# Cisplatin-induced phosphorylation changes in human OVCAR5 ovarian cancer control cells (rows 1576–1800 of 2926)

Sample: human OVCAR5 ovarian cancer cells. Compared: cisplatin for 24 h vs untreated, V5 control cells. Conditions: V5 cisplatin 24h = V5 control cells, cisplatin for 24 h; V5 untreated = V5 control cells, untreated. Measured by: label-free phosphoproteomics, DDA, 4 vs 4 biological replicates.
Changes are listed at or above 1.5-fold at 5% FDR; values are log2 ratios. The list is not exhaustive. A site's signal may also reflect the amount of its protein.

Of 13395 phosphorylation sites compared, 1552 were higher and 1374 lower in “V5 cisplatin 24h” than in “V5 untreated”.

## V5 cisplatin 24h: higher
TJP2 S920 (Tight junction protein 2) [Q9UDY2]: +1.3, 3/3 agree; KANSL1 T1003 (KAT8 regulatory NSL complex subunit 1) [Q7Z3B3]: +1.3, 3/3 agree; TMC5 S270 (Transmembrane channel-like protein 5) [Q6UXY8]: +1.3, 4/4 agree; PLEKHA7 S867 and/or S871 (Pleckstrin homology domain-containing family A member 7) [Q6IQ23]: +1.3, 4/4 agree; OSBPL10 S64 (Oxysterol-binding protein-related protein 10) [Q9BXB5]: +1.3, 4/4 agree; CANX S564 (Calnexin) [P27824]: +1.3, 4/4 agree; SRRM2 S2032 and/or T2034 (Serine/arginine repetitive matrix protein 2) [Q9UQ35]: +1.3, 4/4 agree; PDXDC1 S714 (Pyridoxal-dependent decarboxylase domain-containing protein 1) [Q6P996]: +1.3, 4/4 agree; MKI67 T1991 (Proliferation marker protein Ki-67) [P46013]: +1.3, 4/4 agree; SIRT1 S539 (NAD-dependent protein deacetylase sirtuin-1) [Q96EB6]: +1.3, 4/4 agree; SCRIB S1226 (Protein scribble homolog) [Q14160]: +1.3, 4/4 agree; SPEN S2366 (Msx2-interacting protein) [Q96T58]: +1.3, 4/4 agree; PPHLN1 S208 (Periphilin-1) [Q8NEY8]: +1.3, 4/4 agree; CDCA3 S199 (Cell division cycle-associated protein 3) [Q99618]: +1.3, 4/4 agree; RAP1GAP2 S609 (Rap1 GTPase-activating protein 2) [Q684P5]: +1.3, 3/3 agree; SF1 S80 (Splicing factor 1) [Q15637]: +1.3, 4/4 agree; FOXC1 S235 and/or S241 (Forkhead box protein C1) [Q12948]: +1.3, 2/2 agree; MAPT S428 (Microtubule-associated protein tau) [P10636]: +1.3, 3/3 agree; CARMIL1 S1291 (F-actin-uncapping protein LRRC16A) [Q5VZK9]: +1.3, 4/4 agree; BCL9L S959 (B-cell CLL/lymphoma 9-like protein) [Q86UU0]: +1.3, 4/4 agree; CASKIN2 S700 (Caskin-2) [Q8WXE0]: +1.3, 4/4 agree; GPATCH8 S1033 (G patch domain-containing protein 8) [Q9UKJ3]: +1.3, 4/4 agree; ZC3H4 S904 (Zinc finger CCCH domain-containing protein 4) [Q9UPT8]: +1.3, 4/4 agree; DIAPH1 S22 (Protein diaphanous homolog 1) [O60610]: +1.3, 4/4 agree; MCM3AP S422 (Germinal-center associated nuclear protein) [O60318]: +1.3, 4/4 agree; MCM3AP S425 (Germinal-center associated nuclear protein) [O60318]: +1.3, 4/4 agree; ZNF513 S96 and/or S99 (Zinc finger protein 513) [Q8N8E2]: +1.3, 4/4 agree.
SVIL S261 (Supervillin) [O95425]: +1.3, 4/4 agree; PSIP1 S106 (PC4 and SFRS1-interacting protein) [O75475]: +1.3, 4/4 agree; NAA15 S855 (N-alpha-acetyltransferase 15, NatA auxiliary subunit) [Q9BXJ9]: +1.3, 3/3 agree; TMEM94 S444 and/or S445 (Transmembrane protein 94) [Q12767]: +1.3, 3/3 agree; RASAL2 T839 (Ras GTPase-activating protein nGAP) [Q9UJF2]: +1.3, 3/3 agree; IL6ST S825 (Interleukin-6 receptor subunit beta) [P40189]: +1.3, 4/4 agree; ARHGAP29 S589 (Rho GTPase-activating protein 29) [Q52LW3]: +1.3, 4/4 agree; OXSR1 S427 (Serine/threonine-protein kinase OSR1) [O95747]: +1.3, 3/3 agree; CLSPN T955 (Claspin) [Q9HAW4]: +1.3, 3/3 agree; PRRC2A S1085 (Protein PRRC2A) [P48634]: +1.3, 4/4 agree; CHD8 S2069 (Chromodomain-helicase-DNA-binding protein 8) [Q9HCK8]: +1.3, 4/4 agree; CHD8 S2071 (Chromodomain-helicase-DNA-binding protein 8) [Q9HCK8]: +1.3, 4/4 agree; PJA2 S309 (E3 ubiquitin-protein ligase Praja-2) [O43164]: +1.3, 2/2 agree; ENSA S2 (Alpha-endosulfine) [O43768]: +1.3, 4/4 agree; AGFG1 T177 (Arf-GAP domain and FG repeat-containing protein 1) [P52594]: +1.3, 4/4 agree; TRIM24 S768 (Transcription intermediary factor 1-alpha) [O15164]: +1.3, 4/4 agree; SRRM2 S2121 (Serine/arginine repetitive matrix protein 2) [Q9UQ35]: +1.3, 4/4 agree; ACIN1 S240 (Apoptotic chromatin condensation inducer in the nucleus) [Q9UKV3]: +1.3, 4/4 agree; MYRF T718 (Myelin regulatory factor) [Q9Y2G1]: +1.3, 3/3 agree; IWS1 S289 (Protein IWS1 homolog) [Q96ST2]: +1.3, 4/4 agree; PCIF1 S140 (mRNA (2'-O-methyladenosine-N(6)-)-methyltransferase) [Q9H4Z3]: +1.3, 4/4 agree; MINK1 S749 (Misshapen-like kinase 1) [Q8N4C8]: +1.3, 4/4 agree; RBBP6 S1695 (E3 ubiquitin-protein ligase RBBP6) [Q7Z6E9]: +1.3, 3/3 agree; SRRM1 S694 (Serine/arginine repetitive matrix protein 1) [Q8IYB3]: +1.3, 3/3 agree; RAI1 T1068 (Retinoic acid-induced protein 1) [Q7Z5J4]: +1.3, 4/4 agree; PPP1R3D S74 (Protein phosphatase 1 regulatory subunit 3D) [O95685]: +1.3, 4/4 agree; UBE4B S101 (Ubiquitin conjugation factor E4 B) [O95155]: +1.3, 4/4 agree.
TEX2 T262 (Testis-expressed protein 2) [Q8IWB9]: +1.3, 4/4 agree; RYBP S127 (RING1 and YY1-binding protein) [Q8N488]: +1.3, 4/4 agree; GTPBP1 S12 (GTP-binding protein 1) [O00178]: +1.3, 4/4 agree; GLCCI1 S105 (Glucocorticoid-induced transcript 1 protein) [Q86VQ1]: +1.3, 4/4 agree; FOXK2 S373 (Forkhead box protein K2) [Q01167]: +1.3, 4/4 agree; NHSL3 S562 (NHS-like protein 3) [Q9P206]: +1.3, 4/4 agree; SRRM1 T614 (Serine/arginine repetitive matrix protein 1) [Q8IYB3]: +1.3, 4/4 agree; GTF3C3 S43 (General transcription factor 3C polypeptide 3) [Q9Y5Q9]: +1.3, 4/4 agree; ARHGEF16 S230 (Rho guanine nucleotide exchange factor 16) [Q5VV41]: +1.3, 4/4 agree; SLC9A1 S726 (Sodium/hydrogen exchanger 1) [P19634]: +1.3, 4/4 agree; YAP1 S397 (Transcriptional coactivator YAP1) [P46937]: +1.3, 4/4 agree; PHRF1 S864 (PHD and RING finger domain-containing protein 1) [Q9P1Y6]: +1.3, 4/4 agree; C19orf47 T155 (Uncharacterized protein C19orf47) [Q8N9M1]: +1.3, 3/3 agree; FKBP5 S13 (Peptidyl-prolyl cis-trans isomerase FKBP5) [Q13451]: +1.3, 4/4 agree; PCYT1A S343 (Choline-phosphate cytidylyltransferase A) [P49585]: +1.3, 4/4 agree; JCAD S757 (Junctional cadherin 5-associated protein) [Q9P266]: +1.3, 4/4 agree; LIMD1 S277 (LIM domain-containing protein 1) [Q9UGP4]: +1.3, 4/4 agree; KIF24 S574 (Kinesin-like protein KIF24) [Q5T7B8]: +1.3, 3/3 agree; KMT2D T2229 (Histone-lysine N-methyltransferase 2D) [O14686]: +1.3, 4/4 agree; SPIRE1 S467 (Protein spire homolog 1) [Q08AE8]: +1.3, 4/4 agree; GTSE1 S594 (G2 and S phase-expressed protein 1) [Q9NYZ3]: +1.3, 4/4 agree; KIF1C S674 and/or S676 (Kinesin-like protein KIF1C) [O43896]: +1.3, 4/4 agree; MEAK7 S440 and/or S443 (MTOR-associated protein MEAK7) [Q6P9B6]: +1.3, 4/4 agree; BIVM-ERCC5 T764 (DNA repair protein complementing XP-G cells) [R4GMW8]: +1.3, 4/4 agree; TBC1D4 S754 (TBC1 domain family member 4) [O60343]: +1.3, 4/4 agree; MEPCE S69 (7SK snRNA methylphosphate capping enzyme) [Q7L2J0]: +1.3, 4/4 agree; CTTN T401 (Src substrate cortactin) [Q14247]: +1.3, 4/4 agree.
IRF2BPL S659 (Probable E3 ubiquitin-protein ligase IRF2BPL) [Q9H1B7]: +1.3, 4/4 agree; EVPL S1799 (Envoplakin) [Q92817]: +1.3, 4/4 agree; RRP9 S50 (U3 small nucleolar RNA-interacting protein 2) [O43818]: +1.3, 4/4 agree; PPIG S356 (Peptidyl-prolyl cis-trans isomerase G) [Q13427]: +1.3, 4/4 agree; TLE4 S206 (Transducin-like enhancer protein 4) [Q04727]: +1.3, 4/4 agree; ATF7IP S113 (Activating transcription factor 7-interacting protein 1) [Q6VMQ6]: +1.3, 4/4 agree; CAVIN2 S35 (Caveolae-associated protein 2) [O95810]: +1.3, 4/4 agree; PLEKHA4 S229 and/or S241 (Pleckstrin homology domain-containing family A member 4) [Q9H4M7]: +1.3, 4/4 agree; ICE2 S605 (Little elongation complex subunit 2) [Q659A1]: +1.3, 4/4 agree; NOP56 S467 and/or T468 (Nucleolar protein 56) [O00567]: +1.2, 3/3 agree; AHNAK S5763 (Neuroblast differentiation-associated protein AHNAK) [Q09666]: +1.2, 4/4 agree; PRKD3 S44 (Serine/threonine-protein kinase D3) [O94806]: +1.2, 4/4 agree; VRK3 T58 (Serine/threonine-protein kinase VRK3) [Q8IV63]: +1.2, 4/4 agree; POM121C/POM121 S412 (Nuclear envelope pore membrane protein POM 121C) [A8CG34]: +1.2, 4/4 agree; ANKRD17 S2047 (Ankyrin repeat domain-containing protein 17) [O75179]: +1.2, 4/4 agree; GRAMD2B S221 (GRAM domain-containing protein 2B) [Q96HH9]: +1.2, 4/4 agree; PRRC2C S2686 (Protein PRRC2C) [Q9Y520]: +1.2, 4/4 agree; CDK12 S274 (Cyclin-dependent kinase 12) [Q9NYV4]: +1.2, 4/4 agree; TSEN34 S136 (tRNA-splicing endonuclease subunit Sen34) [Q9BSV6]: +1.2, 4/4 agree; INPP5D T963 (Phosphatidylinositol 3,4,5-trisphosphate 5-phosphatase 1) [Q92835]: +1.2, 4/4 agree; SMTN S251 (Smoothelin) [P53814]: +1.2, 4/4 agree; AKT3 S120 (RAC-gamma serine/threonine-protein kinase) [Q9Y243]: +1.2, 4/4 agree; PIAS1 S483 (E3 SUMO-protein ligase PIAS1) [O75925]: +1.2, 4/4 agree; PRRC2A S1092 (Protein PRRC2A) [P48634]: +1.2, 4/4 agree; BAZ2A S496 (Bromodomain adjacent to zinc finger domain protein 2A) [Q9UIF9]: +1.2, 4/4 agree; SCRIB S1223 (Protein scribble homolog) [Q14160]: +1.2, 4/4 agree; TXNRD3 S4 (Thioredoxin reductase 3) [Q86VQ6]: +1.2, 3/3 agree.
C17orf49 S120 (Chromatin complexes subunit BAP18) [F8W1H0]: +1.2, 4/4 agree; TRIP10 S299 (Cdc42-interacting protein 4) [Q15642]: +1.2, 4/4 agree; POLR1F T322 (DNA-directed RNA polymerase I subunit RPA43) [Q3B726]: +1.2, 4/4 agree; HSPA4 T538 (Heat shock 70 kDa protein 4) [P34932]: +1.2, 4/4 agree.

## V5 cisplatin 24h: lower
CDCA2 S470 (Cell division cycle-associated protein 2) [Q69YH5]: -1.1, 2/2 agree; NPM1 S70 (Nucleophosmin) [P06748]: -1.1, 4/4 agree; ICAM1 T530 (Intercellular adhesion molecule 1) [P05362]: -1.1, 4/4 agree; CRIP2 S115 (Cysteine-rich protein 2) [P52943]: -1.1, 4/4 agree; LMNB1 T5 (Lamin-B1) [P20700]: -1.1, 4/4 agree; SH2D5 S415 (SH2 domain-containing protein 5) [Q6ZV89]: -1.1, 4/4 agree; EFHD2 S11 (EF-hand domain-containing protein D2) [Q96C19]: -1.1, 4/4 agree; USP36 S582 (Ubiquitin carboxyl-terminal hydrolase 36) [Q9P275]: -1.1, 3/3 agree; EGFR T693 (Epidermal growth factor receptor) [P00533]: -1.1, 4/4 agree; NBN S432 (Nibrin) [O60934]: -1.1, 4/4 agree; DSP S2209 (Desmoplakin) [P15924]: -1.1, 4/4 agree; NOS1AP S266 (Carboxyl-terminal PDZ ligand of neuronal nitric oxide synthase protein) [O75052]: -1.1, 3/3 agree; AAK1 S731 (AP2 associated kinase 1) [Q2M2I8]: -1.1, 4/4 agree; ANKS1A T318 (Ankyrin repeat and SAM domain-containing protein 1A) [Q92625]: -1.1, 2/2 agree; NCAPD3 S1372 (Condensin-2 complex subunit D3) [P42695]: -1.1, 4/4 agree; CAD S1859 (Multifunctional protein CAD) [P27708]: -1.1, 4/4 agree; EEF1D S64 (Elongation factor 1-delta) [P29692]: -1.1, 4/4 agree; ARHGAP29 S913 (Rho GTPase-activating protein 29) [Q52LW3]: -1.1, 4/4 agree; LRWD1 S243 (Leucine-rich repeat and WD repeat-containing protein 1) [Q9UFC0]: -1.1, 4/4 agree; CEP170 S838 (Centrosomal protein of 170 kDa) [Q5SW79]: -1.1, 4/4 agree; H1-4/H1-5/H1-3/… S104 (Histone H1.4) [P10412]: -1.1, 4/4 agree; TOP2A S1525 (DNA topoisomerase 2-alpha) [P11388]: -1.1, 4/4 agree; ABCF1 S22 (ATP-binding cassette sub-family F member 1) [Q8NE71]: -1.1, 4/4 agree; CHERP S904 (Calcium homeostasis endoplasmic reticulum protein) [Q8IWX8]: -1.1, 2/2 agree; BRWD1 S1475 (Bromodomain and WD repeat-containing protein 1) [Q9NSI6]: -1.1, 3/3 agree.
ITPA S4 (Inosine triphosphate pyrophosphatase) [Q9BY32]: -1.1, 2/2 agree; AKAP11 S1580 (A-kinase anchor protein 11) [Q9UKA4]: -1.1, 4/4 agree; MARK3/MARK4 T211 (MAP/microtubule affinity-regulating kinase 3) [P27448]: -1.1, 4/4 agree; PHRF1 S455 (PHD and RING finger domain-containing protein 1) [Q9P1Y6]: -1.1, 4/4 agree; SCEL S312 (Sciellin) [O95171]: -1.1, 4/4 agree; SPAG7 S219 (Sperm-associated antigen 7) [O75391]: -1.1, 3/3 agree; NCBP2 S13 (Nuclear cap-binding protein subunit 2) [P52298]: -1.1, 3/3 agree; CHAF1A S123 (Chromatin assembly factor 1 subunit A) [Q13111]: -1.1, 4/4 agree; PEX14 S282 (Peroxisomal membrane protein PEX14) [O75381]: -1.1, 4/4 agree; CARMIL1 S1067 (F-actin-uncapping protein LRRC16A) [Q5VZK9]: -1.1, 2/2 agree; ZNF316 S112 (Zinc finger protein 316) [A6NFI3]: -1.1, 4/4 agree; BOD1L1 S3019 (Biorientation of chromosomes in cell division protein 1-like 1) [Q8NFC6]: -1.1, 4/4 agree; JUN/JUND S73 (Transcription factor Jun) [P05412]: -1.0, 4/4 agree; SMARCAD1 S79 (SWI/SNF-related matrix-associated actin-dependent regulator of chromatin subfamily A containing DEAD/H box 1) [Q9H4L7]: -1.0, 4/4 agree; FTSJ1 S328 (tRNA (cytidine(32)/guanosine(34)-2'-O)-methyltransferase) [Q9UET6]: -1.0, 4/4 agree; FAM219A S102 (Protein FAM219A) [Q8IW50]: -1.0, 4/4 agree; MAST2 S92 (Microtubule-associated serine/threonine-protein kinase 2) [Q6P0Q8]: -1.0, 3/3 agree; PCDH7 S966 (Protocadherin-7) [O60245]: -1.0, 4/4 agree; NUFIP2 S629 (FMR1-interacting protein NUFIP2) [Q7Z417]: -1.0, 4/4 agree; HSP90AB1/HSP90AB3P/HSP90AB2P S532 (Heat shock protein HSP 90-beta) [P08238]: -1.0, 2/2 agree; NUFIP2 S652 (FMR1-interacting protein NUFIP2) [Q7Z417]: -1.0, 4/4 agree; TJAP1 S300 (Tight junction-associated protein 1) [Q5JTD0]: -1.0, 4/4 agree; AHCTF1 S1513 (Protein ELYS) [Q8WYP5]: -1.0, 4/4 agree; SHTN1 S506 (Shootin-1) [A0MZ66]: -1.0, 4/4 agree; VDAC2 S115 (Non-selective voltage-gated ion channel VDAC2) [P45880]: -1.0, 4/4 agree.
SND1 S909 (Staphylococcal nuclease domain-containing protein 1) [Q7KZF4]: -1.0, 4/4 agree; HDLBP S904 (Vigilin) [Q00341]: -1.0, 3/3 agree; CCNL2 S330 (Cyclin-L2) [Q96S94]: -1.0, 4/4 agree; ARAP1 S229 (Arf-GAP with Rho-GAP domain, ANK repeat and PH domain-containing protein 1) [Q96P48]: -1.0, 4/4 agree; AAK1 S637 (AP2-associated protein kinase 1) [Q2M2I8]: -1.0, 4/4 agree; HNRNPK S379 (Heterogeneous nuclear ribonucleoprotein K) [P61978]: -1.0, 4/4 agree; SCAF4 S154 (SR-related and CTD-associated factor 4) [O95104]: -1.0, 4/4 agree; COMT S131 (Catechol O-methyltransferase) [P21964]: -1.0, 4/4 agree; ABCC1 S919 (Multidrug resistance-associated protein 1) [P33527]: -1.0, 4/4 agree; USP1 S313 (Ubiquitin carboxyl-terminal hydrolase 1) [O94782]: -1.0, 4/4 agree; WDR4 S411 (tRNA (guanine-N(7)-)-methyltransferase non-catalytic subunit WDR4) [P57081]: -1.0, 4/4 agree; SAC3D1 S402 (SAC3 domain-containing protein 1) [A6NKF1]: -1.0, 4/4 agree; TCF20 S1522 (Transcription factor 20) [Q9UGU0]: -1.0, 3/3 agree; MSL2 S447 (E3 ubiquitin-protein ligase MSL2) [Q9HCI7]: -1.0, 4/4 agree; NONO T450 (Non-POU domain-containing octamer-binding protein) [Q15233]: -1.0, 4/4 agree; SLC20A2 S321 (Sodium-dependent phosphate transporter 2) [Q08357]: -1.0, 4/4 agree; EGFR S1166 (Epidermal growth factor receptor) [P00533]: -1.0, 4/4 agree; A0A096LNZ0 S249 (AP2-associated protein kinase 1): -1.0, 4/4 agree; MSH6 S830 (DNA mismatch repair protein Msh6) [P52701]: -1.0, 4/4 agree; POLR1F S60 (DNA-directed RNA polymerase I subunit RPA43) [Q3B726]: -1.0, 4/4 agree; MIA2 S745 (Melanoma inhibitory activity protein 2) [Q96PC5]: -1.0, 4/4 agree; DYNC1LI1 S405 (Cytoplasmic dynein 1 light intermediate chain 1) [Q9Y6G9]: -1.0, 3/3 agree; PDE3B S495 (cGMP-inhibited 3',5'-cyclic phosphodiesterase 3B) [Q13370]: -1.0, 2/2 agree; RBMX S88 (RNA-binding motif protein, X chromosome) [P38159]: -1.0, 4/4 agree; USP24 S2561 (Ubiquitin carboxyl-terminal hydrolase 24) [Q9UPU5]: -1.0, 4/4 agree.
PNN S347 (Pinin) [Q9H307]: -1.0, 4/4 agree; MYO9B S1972 (Unconventional myosin-IXb) [Q13459]: -1.0, 4/4 agree; FAM53C S122 (Protein FAM53C) [Q9NYF3]: -1.0, 4/4 agree; NUP155 S4 (Nuclear pore complex protein Nup155) [O75694]: -1.0, 3/3 agree; TNKS1BP1 S1652 (182 kDa tankyrase-1-binding protein) [Q9C0C2]: -1.0, 4/4 agree; SLC4A7 S1176 (Sodium bicarbonate cotransporter 3) [Q9Y6M7]: -1.0, 4/4 agree; MDC1 T1671 (Mediator of DNA damage checkpoint protein 1) [Q14676]: -1.0, 4/4 agree; ARHGEF17 S546 (Rho guanine nucleotide exchange factor 17) [Q96PE2]: -1.0, 4/4 agree; RIN1 S210 (Ras and Rab interactor 1) [Q13671]: -1.0, 4/4 agree; SH3BP5L S362 (SH3 domain-binding protein 5-like) [Q7L8J4]: -1.0, 4/4 agree; REPS1 S392 (RalBP1-associated Eps domain-containing protein 1) [Q96D71]: -1.0, 4/4 agree; BYSL S98 (Bystin) [Q13895]: -1.0, 4/4 agree; MVP S445 (Major vault protein) [Q14764]: -1.0, 4/4 agree; YAP1 S61 (Transcriptional coactivator YAP1) [P46937]: -1.0, 4/4 agree; ELL2 S316 (RNA polymerase II elongation factor ELL2) [O00472]: -1.0, 3/3 agree; TERF2IP S203 (Telomeric repeat-binding factor 2-interacting protein 1) [Q9NYB0]: -1.0, 4/4 agree; TEX2 S295 (Testis-expressed protein 2) [Q8IWB9]: -1.0, 3/3 agree; PRKAG2 S196 (5'-AMP-activated protein kinase subunit gamma-2) [Q9UGJ0]: -1.0, 4/4 agree; LMNA S636 (Prelamin-A/C) [P02545]: -1.0, 4/4 agree; ARHGEF5 S11 (Rho guanine nucleotide exchange factor 5) [Q12774]: -1.0, 3/3 agree; SPATS2L S159 (SPATS2-like protein) [Q9NUQ6]: -1.0, 4/4 agree; NELFE S251 (Negative elongation factor E) [P18615]: -1.0, 4/4 agree; SYVN1 S613 (E3 ubiquitin-protein ligase synoviolin) [Q86TM6]: -1.0, 4/4 agree; ICE1 S925 (Little elongation complex subunit 1) [Q9Y2F5]: -1.0, 3/3 agree; NASP S503 (Nuclear autoantigenic sperm protein) [P49321]: -1.0, 4/4 agree.
RIF1 S1454 (Telomere-associated protein RIF1) [Q5UIP0]: -1.0, 4/4 agree; LIMA1 S362 (LIM domain and actin-binding protein 1) [Q9UHB6]: -1.0, 4/4 agree; ATP11C S445 (Phospholipid-transporting ATPase IG) [Q8NB49]: -1.0, 3/3 agree; PHRF1 S101 (PHD and RING finger domain-containing protein 1) [Q9P1Y6]: -1.0, 3/3 agree; CGN S155 (Cingulin) [Q9P2M7]: -1.0, 3/3 agree; PRPF6 T266 (Pre-mRNA-processing factor 6) [O94906]: -1.0, 4/4 agree; PFDN4 S125 (Prefoldin subunit 4) [Q9NQP4]: -1.0, 4/4 agree; AHCTF1 S1541 (Protein ELYS) [Q8WYP5]: -1.0, 4/4 agree; CDCA2 S977 (Cell division cycle-associated protein 2) [Q69YH5]: -1.0, 4/4 agree; BUD13 S325 (BUD13 homolog) [Q9BRD0]: -1.0, 4/4 agree; ANKRD30BL S5 (Putative ankyrin repeat domain-containing protein 30B-like) [A7E2S9]: -1.0, 4/4 agree; ZNF512B S409 (Zinc finger protein 512B) [Q96KM6]: -1.0, 3/3 agree; ZMYM2 T1376 (Zinc finger MYM-type protein 2) [Q9UBW7]: -1.0, 4/4 agree.